**eIF3e – Eukaryotic translation initiation factor 3 subunit E, Drosophila melanogaster [O77410]**

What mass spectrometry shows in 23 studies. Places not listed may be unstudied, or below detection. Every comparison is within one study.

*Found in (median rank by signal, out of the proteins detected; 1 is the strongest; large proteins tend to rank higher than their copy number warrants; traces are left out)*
• S2 cells: #280 of 1400 (1 study)
• S2 cells (Drosophila melanogaster with Cricket paralysis virus): #300 of 1400 (1 study)
• S2R+ cells: #580 of 4200 (1 study)
• midgut: #370 of 1400 (3 studies, 360 to 440)
• testis: #760 of 5700 (1 study)
• trachea: #270 of 700 (1 study)
• male accessory gland: #500 of 1500 (1 study)
• prepupa: #1100 of 6900 (1 study)
• whole body: #950 of 4900 (2 studies, 620 to 1300)
• preblastoderm embryo extract: #680 of 2500 (1 study)
• flight muscle: #670 of 2200 (1 study)
• embryo: #610 of 1600 (1 study)
• head: #1200 of 5300 (3 studies, 1200 to 1500)
• larva: #1300 of 5100 (2 studies, 1100 to 1500)

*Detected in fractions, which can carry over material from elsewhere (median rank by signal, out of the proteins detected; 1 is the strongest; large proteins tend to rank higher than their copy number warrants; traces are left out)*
• S2 cells, lipid droplets: #340 of 4100 (1 study)
• embryo, nucleus: #330 of 3600 (1 study)
• L2-4 cells, final pellet: #320 of 3300 (1 study)
• L2-4 cells, cytoplasm: #400 of 3300 (1 study)
• L2-4 cells, chromatin: #420 of 3400 (1 study)
• L2-4 cells, soluble nuclear extract: #450 of 3800 (1 study)
• L2-4 cells, membranes: #550 of 3900 (1 study)
• Kc167 cells, nucleus: #1000 of 3600 (1 study)

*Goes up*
• P. entomophila infection (16 h) vs uninfected, in dissected guts of adult female Drosophila melanogaster: 1.6× (n=5)

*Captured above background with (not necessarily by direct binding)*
• GFP-Muskelin pull-down vs non-transgenic control pull-down, in anti-GFP pull-downs from 0-2 hour old Drosophila melanogaster embryos: quantified only in GFP-Muskelin (n=2)
• Golgi Mgat2-TurboID vs cytosolic V5-TurboID labeling, in NeutrAvidin pull-downs of biotinylated proteins from fat body of Drosophila melanogaster larvae 6 h after wing imaginal disc ablation: 2.9× (n=3)
• ER BirA*G3-ER vs cytosolic V5-TurboID labeling, in NeutrAvidin pull-downs of biotinylated proteins from fat body of Drosophila melanogaster larvae 6 h after wing imaginal disc ablation: 3× (n=3)